== 26S proteasome non-ATPase regulatory subunit 6 (PSMD6), Equus caballus ==

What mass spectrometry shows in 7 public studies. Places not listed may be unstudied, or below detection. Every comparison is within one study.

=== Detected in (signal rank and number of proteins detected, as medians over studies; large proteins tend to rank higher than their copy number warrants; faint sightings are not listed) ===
- left atrium; #600 of 3100 (3 studies, 380 to 1400)
- myofibroblasts; #840 of 3200 (1 study)
- right atrium; #920 of 3900 (2 studies, 680 to 1200)
- left ventricle; #910 of 3600 (2 studies, 690 to 1100)
- right ventricle; #1200 of 4600 (1 study)
- endometrium; #980 of 2000 (1 study)
- articular cartilage; #1900 of 3000 (1 study)
- deep digital flexor tendon; #2500 of 3900 (1 study)